## katG (Catalase-peroxidase), Vibrio cholerae

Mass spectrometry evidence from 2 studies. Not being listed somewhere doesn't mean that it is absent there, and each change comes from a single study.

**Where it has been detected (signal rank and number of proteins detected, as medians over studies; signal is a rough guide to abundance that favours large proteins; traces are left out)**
cultured cells [rank 160 of 2200 (1 study)]

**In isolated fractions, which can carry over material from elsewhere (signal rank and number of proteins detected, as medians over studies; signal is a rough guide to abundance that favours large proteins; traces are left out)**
cultured cells, membranes [rank 160 of 1700 (1 study)]

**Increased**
Vibrio cholerae cells; rpoN knockout vs wild type: 3.8× (n=4)
Vibrio cholerae cells; luxO knockout vs wild type: 2.5× (n=4)
Vibrio cholerae N16961 cells; hapR complemented vs parent strain: 2× (n=4)

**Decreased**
Vibrio cholerae cells; luxO and hapR double knockout vs luxO knockout: 3.6× (n=4)